== PA1039, UPF0225 protein PA1039 in Pseudomonas aeruginosa [Q9I4T5] ==

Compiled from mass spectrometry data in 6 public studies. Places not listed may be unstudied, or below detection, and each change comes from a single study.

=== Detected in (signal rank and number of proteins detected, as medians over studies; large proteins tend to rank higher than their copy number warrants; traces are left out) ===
* cultured cells [no. 1800 of 3800 (5 studies, 1200 to 2100)]

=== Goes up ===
* hydrogen peroxide (2 h) vs untreated 2 h control [Pseudomonas aeruginosa clinical isolate LESB58 grown in cation-adjusted Mueller-Hinton broth]: 2x (n=4)

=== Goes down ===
* carbenicillin (4 h) vs untreated 4 h control [Pseudomonas aeruginosa clinical isolate LESB58 grown in cation-adjusted Mueller-Hinton broth]: 1.6x (n=4)

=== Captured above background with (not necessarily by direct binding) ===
* heme probe IW02 vs DMSO [probe-labelled, biotin-enriched proteins from Pseudomonas aeruginosa PAO1 cells]: 2.8x (n=4)